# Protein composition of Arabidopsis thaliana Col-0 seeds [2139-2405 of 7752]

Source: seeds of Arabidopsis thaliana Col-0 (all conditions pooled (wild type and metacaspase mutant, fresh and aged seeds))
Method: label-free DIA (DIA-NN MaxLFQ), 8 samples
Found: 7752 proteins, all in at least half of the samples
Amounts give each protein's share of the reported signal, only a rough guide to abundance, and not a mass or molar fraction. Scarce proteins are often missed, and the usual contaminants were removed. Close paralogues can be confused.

| rank | gene | protein name | amount (ppm) | seen in |
| --- | --- | --- | --- | --- |
| 2139 | At5g21060 | Homoserine dehydrogenase | 33 | 8/8 |
| 2140 | At2g39960 | Signal peptidase complex subunit 2 | 33 | 8/8 |
| 2141 | AIG2C | Protein AIG2 C | 33 | 8/8 |
| 2142 | SR34A | Serine/arginine-rich splicing factor SR34A | 33 | 8/8 |
| 2143 | At1g15060 | Alpha/beta hydrolase family protein | 33 | 8/8 |
| 2144 | HP30-1 | Chloroplastic import inner membrane translocase subunit HP30-1 | 33 | 8/8 |
| 2145 | AP2M | AP-2 complex subunit mu | 33 | 8/8 |
| 2146 | At3g25545 | AT3g25550/MWL2_17 | 33 | 8/8 |
| 2147 | NTR2 | Thioredoxin reductase 2 | 32 | 8/8 |
| 2148 | HXK1 | Hexokinase-1 | 32 | 8/8 |
| 2149 | GRXS16 | Bifunctional monothiol glutaredoxin-S16, chloroplastic | 32 | 8/8 |
| 2150 | FIGL1 | ATPase family AAA domain-containing protein FIGL1 | 32 | 8/8 |
| 2151 | AP22.38 | G-protein coupled receptor | 32 | 8/8 |
| 2152 | UPL3 | E3 ubiquitin-protein ligase UPL3 | 32 | 8/8 |
| 2153 | PXM16 | Insulin-degrading enzyme-like 1, peroxisomal | 32 | 8/8 |
| 2154 | RH38 | DEAD-box ATP-dependent RNA helicase 38 | 32 | 8/8 |
| 2155 | At1g60420 | Probable nucleoredoxin 1 | 32 | 8/8 |
| 2156 | RNJ | Ribonuclease J | 32 | 8/8 |
| 2157 | At1g61730 | Probable transcription factor At1g61730 | 32 | 8/8 |
| 2158 | SMD1B | Small nuclear ribonucleoprotein SmD1b | 32 | 8/8 |
| 2159 | MRO11.4 | At5g23920 | 32 | 8/8 |
| 2160 | rps8 | Small ribosomal subunit protein uS8c | 32 | 8/8 |
| 2161 | MBG8.14 | Inositol-1,4,5-trisphosphate 5-phosphatase | 32 | 8/8 |
| 2162 | At4g32920 | Glycine-rich protein | 32 | 8/8 |
| 2163 | DHNAT2 | 1,4-dihydroxy-2-naphthoyl-CoA thioesterase 2 | 32 | 8/8 |
| 2164 | PXG4 | Probable peroxygenase 4 | 32 | 8/8 |
| 2165 | ACR3 | ACT domain-containing protein ACR3 | 32 | 8/8 |
| 2166 | At1g19110 | Inter-alpha-trypsin inhibitor heavy chain-like protein | 32 | 8/8 |
| 2167 | PPA6 | Soluble inorganic pyrophosphatase 6, chloroplastic | 32 | 8/8 |
| 2168 | At3g56820 | RmlC-type cupin | 32 | 8/8 |
| 2169 | LSM4 | Sm-like protein LSM4 | 32 | 8/8 |
| 2170 | At1g14210 | Ribonuclease T2 family protein | 32 | 8/8 |
| 2171 | RHIP1 | RGS1-HXK1-interacting protein 1 | 32 | 8/8 |
| 2172 | MTK | Methylthioribose kinase | 32 | 8/8 |
| 2173 | ABCF4 | ABC transporter F family member 4 | 32 | 8/8 |
| 2174 | At5g53140 | Probable protein phosphatase 2C 76 | 32 | 8/8 |
| 2175 | RPL12C | Large ribosomal subunit protein uL11x | 32 | 8/8 |
| 2176 | HOZ | Non-canonical heme oxygenase HOZ, chloroplastic | 32 | 8/8 |
| 2177 | AKHSDH1 | Bifunctional aspartokinase/homoserine dehydrogenase 1, chloroplastic | 32 | 8/8 |
| 2178 | FLK | Flowering locus K homology domain | 32 | 8/8 |
| 2179 | APXT | L-ascorbate peroxidase T, chloroplastic | 32 | 8/8 |
| 2180 | U2A' | U2 small nuclear ribonucleoprotein A' | 32 | 8/8 |
| 2181 | AATP2 | ADP,ATP carrier protein 2, chloroplastic | 32 | 8/8 |
| 2182 | CBF5 | H/ACA ribonucleoprotein complex subunit 4 | 32 | 8/8 |
| 2183 | At5g48960 | HAD-superfamily hydrolase, subfamily IG, 5'-nucleotidase | 32 | 8/8 |
| 2184 | ECA1 | Calcium-transporting ATPase 1, endoplasmic reticulum-type | 32 | 8/8 |
| 2185 | AAE1 | Butanoate--CoA ligase AAE1 | 32 | 8/8 |
| 2186 | GLN1-1 | Glutamine synthetase cytosolic isozyme 1-1 | 32 | 8/8 |
| 2187 | SEC23D | Protein transport protein SEC23 D | 32 | 8/8 |
| 2188 | At2g37500 | Arginine biosynthesis bifunctional protein ArgJ, chloroplastic | 32 | 8/8 |
| 2189 | TMN11 | Transmembrane 9 superfamily member 11 | 32 | 8/8 |
| 2190 | RABH1C | Ras-related protein RABH1c | 32 | 8/8 |
| 2191 | PTAC16 | Protein PLASTID TRANSCRIPTIONALLY ACTIVE 16, chloroplastic | 32 | 8/8 |
| 2192 | HMGB3 | High mobility group B protein 3 | 31 | 8/8 |
| 2193 | UGT84A2 | UDP-glycosyltransferase 84A2 | 31 | 8/8 |
| 2194 | LHCB4.1 | Chlorophyll a-b binding protein CP29.1, chloroplastic | 31 | 8/8 |
| 2195 | UKL1 | Uridine/cytidine kinase UKL1, chloroplastic | 31 | 8/8 |
| 2196 | DEK3 | DEK domain-containing chromatin-associated protein 3 | 31 | 8/8 |
| 2197 | VAC14 | Protein VAC14 homolog | 31 | 8/8 |
| 2198 | RPN2B | 26S proteasome non-ATPase regulatory subunit 1 homolog B | 31 | 8/8 |
| 2199 | At2g33840 | Tyrosine--tRNA ligase 1, cytoplasmic | 31 | 8/8 |
| 2200 | ALPHAC-AD | AP-2 complex subunit alpha-2 | 31 | 8/8 |
| 2201 | RGP4 | Probable UDP-arabinopyranose mutase 4 | 31 | 8/8 |
| 2202 | MMN10.21 | K-stimulated pyrophosphate-energized sodium pump protein | 31 | 8/8 |
| 2203 | SYNC3 | Asparagine--tRNA ligase, cytoplasmic 3 | 31 | 8/8 |
| 2204 | At1g23750 | F5O8.30 protein | 31 | 8/8 |
| 2205 | At1g22800 | Putative methyltransferase At1g22800, mitochondrial | 31 | 8/8 |
| 2206 | MTX1 | Mitochondrial outer membrane import complex protein METAXIN | 31 | 8/8 |
| 2207 | FUC1 | Alpha-L-fucosidase 1 | 31 | 8/8 |
| 2208 | LHCB6 | Chlorophyll a-b binding protein, chloroplastic | 31 | 8/8 |
| 2209 | rps3 | Small ribosomal subunit protein uS3c | 31 | 8/8 |
| 2210 | PAI2 | N-(5'-phosphoribosyl)anthranilate isomerase 2, chloroplastic | 31 | 8/8 |
| 2211 | CML50 | Probable calcium-binding protein CML50 | 31 | 8/8 |
| 2212 | At1g62080 | UPF0540 protein At1g62080 | 31 | 8/8 |
| 2213 | UGE5 | UDP-glucose 4-epimerase 5 | 31 | 8/8 |
| 2214 | At3g19240 | Dem protein | 31 | 8/8 |
| 2215 | At4g30600 | AT4g30600/F17I23_60 | 31 | 8/8 |
| 2216 | CRT3 | Calreticulin-3 | 31 | 8/8 |
| 2217 | GA2 | Ent-kaur-16-ene synthase, chloroplastic | 31 | 8/8 |
| 2218 | LCAT4 | Lecithin-cholesterol acyltransferase-like 4 | 31 | 8/8 |
| 2219 | LSM2 | Sm-like protein LSM2 | 31 | 8/8 |
| 2220 | AGD9 | Probable ADP-ribosylation factor GTPase-activating protein AGD9 | 31 | 8/8 |
| 2221 | TOL2 | TOM1-like protein 2 | 31 | 8/8 |
| 2222 | At1g72480 | Lung seven transmembrane receptor family protein | 31 | 8/8 |
| 2223 | F21O3.19 | 2Fe-2S ferredoxin-like superfamily protein | 31 | 8/8 |
| 2224 | AKR2A | Ankyrin repeat domain-containing protein 2A | 31 | 8/8 |
| 2225 | HMGCL | Hydroxymethylglutaryl-CoA lyase, mitochondrial | 31 | 8/8 |
| 2226 | OASC | Cysteine synthase, mitochondrial | 31 | 8/8 |
| 2227 | At4g27120 | DDRGK domain-containing protein 1 | 31 | 8/8 |
| 2228 | MTHFR2 | Methylenetetrahydrofolate reductase (NADH) 2 | 31 | 8/8 |
| 2229 | At1g03120 | Late embryogenesis abundant protein 3 | 31 | 8/8 |
| 2230 | PCBER1 | Phenylcoumaran benzylic ether reductase 1 | 31 | 8/8 |
| 2231 | RH52 | DEAD-box ATP-dependent RNA helicase 52 | 31 | 8/8 |
| 2232 | SEC13B | Protein transport protein SEC13 homolog B | 31 | 8/8 |
| 2233 | PAPP5 | Serine/threonine-protein phosphatase 5 | 31 | 8/8 |
| 2234 | NADP-ME4 | NADP-dependent malic enzyme 4, chloroplastic | 31 | 8/8 |
| 2235 | At1g69460 | Transmembrane emp24 domain-containing protein p24delta10 | 31 | 8/8 |
| 2236 | HRF1 | HRF1 protein | 31 | 8/8 |
| 2237 | CCR4-1 | Carbon catabolite repressor protein 4 homolog 1 | 31 | 8/8 |
| 2238 | PMM | Phosphomannomutase | 31 | 8/8 |
| 2239 | At1g23430 | Peptidase C15, pyroglutamyl peptidase I-like protein | 31 | 8/8 |
| 2240 | WPP2 | WPP domain-containing protein 2 | 31 | 8/8 |
| 2241 | PUX10 | Plant UBX domain-containing protein 10 | 30 | 8/8 |
| 2242 | CLPR2 | ATP-dependent Clp protease proteolytic subunit-related protein 2, chloroplastic | 30 | 8/8 |
| 2243 | DL4605C | Pleckstrin homology (PH) domain-containing protein | 30 | 8/8 |
| 2244 | At4g35360 | At4g35360/F23E12_80 | 30 | 8/8 |
| 2245 | At3g58140 | Phenylalanine--tRNA ligase, chloroplastic/mitochondrial | 30 | 8/8 |
| 2246 | MSBP1 | Membrane steroid-binding protein 1 | 30 | 8/8 |
| 2247 | SERGT1 | Peptidyl serine alpha-galactosyltransferase | 30 | 8/8 |
| 2248 | BCDH BETA1 | 2-oxoisovalerate dehydrogenase subunit beta 1, mitochondrial | 30 | 8/8 |
| 2249 | At4g14600 | Bet1-like protein At4g14600 | 30 | 8/8 |
| 2250 | CXE4 | Probable carboxylesterase 4, mitochondrial | 30 | 8/8 |
| 2251 | MSF3.15 | Signal recognition particle receptor subunit beta | 30 | 8/8 |
| 2252 | APUM1 | Pumilio homolog 1 | 30 | 8/8 |
| 2253 | At5g20160 | Ribosomal protein L7Ae/L30e/S12e/Gadd45 family protein | 30 | 8/8 |
| 2254 | HIT4 | Protein HEAT INTOLERANT 4 | 30 | 8/8 |
| 2255 | NOT1 | Transcription regulator | 30 | 8/8 |
| 2256 | COX5B-1 | Cytochrome c oxidase subunit 5b-1, mitochondrial | 30 | 8/8 |
| 2257 | MKK2 | Mitogen-activated protein kinase kinase 2 | 30 | 8/8 |
| 2258 | MET1 | Protein MET1, chloroplastic | 30 | 8/8 |
| 2259 | At5g24490 | 30S ribosomal protein | 30 | 8/8 |
| 2260 | DRG1 | Developmentally-regulated G-protein 1 | 30 | 8/8 |
| 2261 | At2g26230 | Uricase | 30 | 8/8 |
| 2262 | IAR4 | Pyruvate dehydrogenase E1 component subunit alpha-2, mitochondrial | 30 | 8/8 |
| 2263 | GLCAK1 | Glucuronokinase 1 | 30 | 8/8 |
| 2264 | PLMT | Phosphatidyl-N-methylethanolamine N-methyltransferase | 30 | 8/8 |
| 2265 | RAPTOR1 | Regulatory-associated protein of TOR 1 | 30 | 8/8 |
| 2266 | SEC5A | Exocyst complex component SEC5A | 30 | 8/8 |
| 2267 | AGO2 | Protein argonaute 2 | 30 | 8/8 |
| 2268 | HERK1 | Receptor-like protein kinase HERK 1 | 30 | 8/8 |
| 2269 | CLPB3 | Chaperone protein ClpB3, chloroplastic | 30 | 8/8 |
| 2270 | ERD2A | ER lumen protein-retaining receptor A | 30 | 8/8 |
| 2271 | HST | ARM repeat superfamily protein | 30 | 8/8 |
| 2272 | At3g59020 | Importin beta-like SAD2 homolog | 30 | 8/8 |
| 2273 | AP22.17 | Late embryogenesis abundant (LEA) protein | 30 | 8/8 |
| 2274 | CYP75B1 | Flavonoid 3'-monooxygenase | 30 | 8/8 |
| 2275 | At3g07850 | Exopolygalacturonase clone GBGA483 | 30 | 8/8 |
| 2276 | CIA1 | Protein CIA1 | 30 | 8/8 |
| 2277 | TPS6 | Alpha,alpha-trehalose-phosphate synthase [UDP-forming] 6 | 30 | 8/8 |
| 2278 | CXE12 | Probable carboxylesterase 12 | 30 | 8/8 |
| 2279 | CYP71B14 | Cytochrome P450 71B14 | 30 | 8/8 |
| 2280 | VLN4 | Villin-4 | 30 | 8/8 |
| 2281 | PIS2 | Probable CDP-diacylglycerol--inositol 3-phosphatidyltransferase 2 | 30 | 8/8 |
| 2282 | atpF | ATP synthase subunit b, chloroplastic | 30 | 8/8 |
| 2283 | At3g07300 | Translation initiation factor eIF2B subunit beta | 30 | 8/8 |
| 2284 | NUP155 | Nuclear pore complex protein NUP155 | 30 | 8/8 |
| 2285 | SAMC1 | S-adenosylmethionine carrier 1, chloroplastic/mitochondrial | 30 | 8/8 |
| 2286 | atpE | ATP synthase epsilon chain, chloroplastic | 30 | 8/8 |
| 2287 | VPS2.1 | Vacuolar protein sorting-associated protein 2 homolog 1 | 30 | 8/8 |
| 2288 | At3g48380 | Probable Ufm1-specific protease | 30 | 8/8 |
| 2289 | PHYB | Phytochrome B | 30 | 8/8 |
| 2290 | At5g47890 | NADH dehydrogenase [ubiquinone] 1 alpha subcomplex subunit 2 | 30 | 8/8 |
| 2291 | TRAPPC6 | Transport protein particle (TRAPP) component | 30 | 8/8 |
| 2292 | LPP3 | Putative lipid phosphate phosphatase 3, chloroplastic | 30 | 8/8 |
| 2293 | LTP5 | Non-specific lipid-transfer protein 5 | 30 | 8/8 |
| 2294 | rps5 | Small ribosomal subunit protein uS5c | 30 | 8/8 |
| 2295 | SCPL25 | Serine carboxypeptidase-like 25 | 29 | 8/8 |
| 2296 | GEP | Probable glutamyl endopeptidase, chloroplastic | 29 | 8/8 |
| 2297 | STY13 | Serine/threonine-protein kinase STY13 | 29 | 8/8 |
| 2298 | CYSD1 | Bifunctional L-3-cyanoalanine synthase/cysteine synthase D1 | 29 | 8/8 |
| 2299 | At1g73230 | Nascent polypeptide-associated complex subunit beta | 29 | 8/8 |
| 2300 | At1g66250 | Glucan endo-1,3-beta-glucosidase 2 | 29 | 8/8 |
| 2301 | CLPP2 | ATP-dependent Clp protease proteolytic subunit 2, mitochondrial | 29 | 8/8 |
| 2302 | HON4 | At3g18035 | 29 | 8/8 |
| 2303 | MJC20.26 | Prostaglandin E synthase 2 | 29 | 8/8 |
| 2304 | FTSZ1 | Cell division protein FtsZ homolog 1, chloroplastic | 29 | 8/8 |
| 2305 | SRP14 | Signal recognition particle 14 kDa protein | 29 | 8/8 |
| 2306 | PH1 | Pleckstrin homology domain-containing protein 1 | 29 | 8/8 |
| 2307 | At2g31490 | At2g31490 | 29 | 8/8 |
| 2308 | GLCNAC1PUT1 | UDP-N-acetylglucosamine diphosphorylase 1 | 29 | 8/8 |
| 2309 | T18N14.110 | Pulmonary surfactant-associated protein B | 29 | 8/8 |
| 2310 | GLTP1 | Glycolipid transfer protein 1 | 29 | 8/8 |
| 2311 | FOLD4 | Bifunctional protein FolD 4, chloroplastic | 29 | 8/8 |
| 2312 | BCAT5 | Branched-chain-amino-acid aminotransferase 5, chloroplastic | 29 | 8/8 |
| 2313 | OMT1 | Flavone 3'-O-methyltransferase 1 | 29 | 8/8 |
| 2314 | SCD2 | Coiled-coil domain-containing protein SCD2 | 29 | 8/8 |
| 2315 | At2g27260 | At2g27260/F12K2.16 | 29 | 8/8 |
| 2316 | At1g54220 | Dihydrolipoyllysine-residue acetyltransferase component 3 of pyruvate dehydrogenase complex, mitochondrial | 29 | 8/8 |
| 2317 | At3g54440 | beta-galactosidase | 29 | 8/8 |
| 2318 | ENO3 | Cytosolic enolase 3 | 29 | 8/8 |
| 2319 | At1g44820 | At1g44820 | 29 | 8/8 |
| 2320 | At1g08880/At1g54690 | Probable histone H2AXa | 29 | 8/8 |
| 2321 | IRP5 | Alba DNA/RNA-binding protein | 29 | 8/8 |
| 2322 | RHM2 | Trifunctional UDP-glucose 4,6-dehydratase/UDP-4-keto-6-deoxy-D-glucose 3,5-epimerase/UDP-4-keto-L-rhamnose-reductase RHM2 | 29 | 8/8 |
| 2323 | FSD2 | Superoxide dismutase [Fe] 2, chloroplastic | 29 | 8/8 |
| 2324 | PV42B | SNF1-related protein kinase regulatory subunit gamma-like PV42b | 29 | 8/8 |
| 2325 | AGD5 | ADP-ribosylation factor GTPase-activating protein AGD5 | 29 | 8/8 |
| 2326 | VIP3 | WD repeat-containing protein VIP3 | 29 | 8/8 |
| 2327 | STR16 | Thiosulfate sulfurtransferase 16, chloroplastic | 29 | 8/8 |
| 2328 | TRAPPC13 | At2g47960/T9J23.10 | 29 | 8/8 |
| 2329 | PAP2 | Probable inactive purple acid phosphatase 2 | 29 | 8/8 |
| 2330 | MDAR2 | Monodehydroascorbate reductase 2 | 29 | 8/8 |
| 2331 | OEP80 | Outer envelope protein 80, chloroplastic | 29 | 8/8 |
| 2332 | TPS11 | Probable alpha,alpha-trehalose-phosphate synthase [UDP-forming] 11 | 29 | 8/8 |
| 2333 | MFDX2 | Adrenodoxin-like protein 2, mitochondrial | 29 | 8/8 |
| 2334 | SDH5 | Succinate dehydrogenase subunit 5, mitochondrial | 29 | 8/8 |
| 2335 | At1g43190 | Polypyrimidine tract-binding protein homolog 3 | 29 | 8/8 |
| 2336 | DL4130C | Transmembrane protein | 29 | 8/8 |
| 2337 | NRP2 | NAP1-related protein 2 | 29 | 8/8 |
| 2338 | At3g62560 | small monomeric GTPase | 29 | 8/8 |
| 2339 | MES3 | Methylesterase 3 | 29 | 8/8 |
| 2340 | At1g77480 | Aspartic proteinase Asp1 | 29 | 8/8 |
| 2341 | SKIP16 | F-box protein SKIP16 | 28 | 8/8 |
| 2342 | At5g52190 | At5g52190 | 28 | 8/8 |
| 2343 | RH7 | DEAD-box ATP-dependent RNA helicase 7 | 28 | 8/8 |
| 2344 | ALY2 | THO complex subunit 4B | 28 | 8/8 |
| 2345 | RPL21 | Large ribosomal subunit protein bL21c | 28 | 8/8 |
| 2346 | OSCA2.5 | Hyperosmolality-gated Ca2+ permeable channel 2.5 | 28 | 8/8 |
| 2347 | ANNAT7 | Annexin D7 | 28 | 8/8 |
| 2348 | APG | GDSL esterase/lipase APG | 28 | 8/8 |
| 2349 | LACS7 | Long chain acyl-CoA synthetase 7, peroxisomal | 28 | 8/8 |
| 2350 | LOX5 | Linoleate 9S-lipoxygenase 5 | 28 | 8/8 |
| 2351 | At1g21770 | Acyl-CoA N-acyltransferases (NAT) superfamily protein | 28 | 8/8 |
| 2352 | RPL36AA | Large ribosomal subunit protein eL42z/eL42y | 28 | 8/8 |
| 2353 | FAX3 | Protein FATTY ACID EXPORT 3, chloroplastic | 28 | 8/8 |
| 2354 | At3g24068 | Plant self-incompatibility protein S1 family | 28 | 8/8 |
| 2355 | PUR2 | Phosphoribosylamine--glycine ligase, chloroplastic | 28 | 8/8 |
| 2356 | FXG1 | Alpha-L-fucosidase 3 | 28 | 8/8 |
| 2357 | RPL3A | Large ribosomal subunit protein uL3c | 28 | 8/8 |
| 2358 | ACBP4 | Acyl-CoA-binding domain-containing protein 4 | 28 | 8/8 |
| 2359 | SYP121 | Syntaxin-121 | 28 | 8/8 |
| 2360 | TOM2AH2 | Tetraspanin-18 | 28 | 8/8 |
| 2361 | ASA2 | Anthranilate synthase alpha subunit 2, chloroplastic | 28 | 8/8 |
| 2362 | At3g45770 | Enoyl-[acyl-carrier-protein] reductase, mitochondrial | 28 | 8/8 |
| 2363 | PPD6 | PsbP domain-containing protein 6, chloroplastic | 28 | 8/8 |
| 2364 | CWINV4 | Beta-fructofuranosidase, insoluble isoenzyme CWINV4 | 28 | 8/8 |
| 2365 | At5g45020 | AT5g45020/K21C13_21 | 28 | 8/8 |
| 2366 | At5g01390 | DNAJ heat shock family protein | 28 | 8/8 |
| 2367 | At1g47640 | BOS complex subunit TMEM147 | 28 | 8/8 |
| 2368 | CAR11 | Protein C2-DOMAIN ABA-RELATED 11 | 28 | 8/8 |
| 2369 | TL17 | Thylakoid lumenal 17.4 kDa protein, chloroplastic | 28 | 8/8 |
| 2370 | CPSF73-I | Cleavage and polyadenylation specificity factor subunit 3-I | 28 | 8/8 |
| 2371 | At2g04520 | Eukaryotic translation initiation factor 4C | 28 | 8/8 |
| 2372 | CYT1 | Mannose-1-phosphate guanylyltransferase 1 | 28 | 8/8 |
| 2373 | G6PD2 | Glucose-6-phosphate 1-dehydrogenase 2, chloroplastic | 28 | 8/8 |
| 2374 | CSN6B | COP9 signalosome complex subunit 6b | 28 | 8/8 |
| 2375 | RRA3 | Arabinosyltransferase RRA3 | 28 | 8/8 |
| 2376 | MCD7.8 | Pyruvate kinase | 28 | 8/8 |
| 2377 | At1g22280 | Probable protein phosphatase 2C 9 | 28 | 8/8 |
| 2378 | STR15 | Rhodanese-like domain-containing protein 15, chloroplastic | 28 | 8/8 |
| 2379 | COG3 | Conserved oligomeric Golgi complex subunit 3 | 28 | 8/8 |
| 2380 | T1B9.26 | PPPDE putative thiol peptidase family protein | 28 | 8/8 |
| 2381 | ACH2 | Acyl-CoA hydrolase 2 | 28 | 8/8 |
| 2382 | RLP29 | Receptor like protein 29 | 28 | 8/8 |
| 2383 | F9F8.12 | Outer membrane OMP85 family protein | 28 | 8/8 |
| 2384 | SBT2.4 | Subtilisin-like protease SBT2.4 | 28 | 8/8 |
| 2385 | SRP9 | Signal recognition particle 9 kDa protein | 28 | 8/8 |
| 2386 | ALY4 | THO complex subunit 4D | 28 | 8/8 |
| 2387 | CuAOgamma1 | Amine oxidase [copper-containing] gamma 1 | 28 | 8/8 |
| 2388 | SKD1 | Protein SUPPRESSOR OF K(+) TRANSPORT GROWTH DEFECT 1 | 28 | 8/8 |
| 2389 | At2g34970 | Translation initiation factor eIF2B subunit epsilon | 28 | 8/8 |
| 2390 | At5g54000 | 2-oxoglutarate (2OG) and Fe(II)-dependent oxygenase superfamily protein | 28 | 8/8 |
| 2391 | HDT2 | Histone deacetylase HDT2 | 28 | 8/8 |
| 2392 | RSZ22 | Serine/arginine-rich splicing factor RSZ22 | 28 | 8/8 |
| 2393 | DAPB1 | 4-hydroxy-tetrahydrodipicolinate reductase 1, chloroplastic | 28 | 8/8 |
| 2394 | RGLG1 | E3 ubiquitin-protein ligase RGLG1 | 28 | 8/8 |
| 2395 | At4g33625 | At4g33625 | 28 | 8/8 |
| 2396 | VHA-d1 | V-type proton ATPase subunit d1 | 28 | 8/8 |
| 2397 | ASE1 | Amidophosphoribosyltransferase 1, chloroplastic | 28 | 8/8 |
| 2398 | At3g45190 | SIT4 phosphatase-associated family protein | 28 | 8/8 |
| 2399 | PK | Pyridoxal kinase | 28 | 8/8 |
| 2400 | At1g30470 | SIT4 phosphatase-associated family protein | 28 | 8/8 |
| 2401 | VAMP725 | Vesicle-associated membrane protein 725 | 28 | 7/8 |
| 2402 | At3g51140 | DnaJ (DUF3353) | 28 | 8/8 |
| 2403 | PGLP1A/PGLP1B | Phosphoglycolate phosphatase 1A, chloroplastic | 28 | 8/8 |
| 2404 | DTX33 | Protein DETOXIFICATION 33 | 28 | 8/8 |
| 2405 | At3g50840 | BTB/POZ domain-containing protein At3g50840 | 27 | 8/8 |